# Proteus mirabilis Regulator of ribonuclease activity A (rraA)

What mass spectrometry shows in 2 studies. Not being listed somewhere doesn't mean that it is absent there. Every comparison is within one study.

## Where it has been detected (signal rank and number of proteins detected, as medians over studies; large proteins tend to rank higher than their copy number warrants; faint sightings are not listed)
biofilm (Proteus mirabilis with Escherichia coli)	#230 of 5300 (1 study)
biofilm (Proteus mirabilis with Enterococcus faecalis)	#270 of 5000 (1 study)
biofilm (Proteus mirabilis with Escherichia coli with Enterococcus faecalis)	#300 of 5700 (1 study)
cultured cells	#1000 of 1700 (1 study)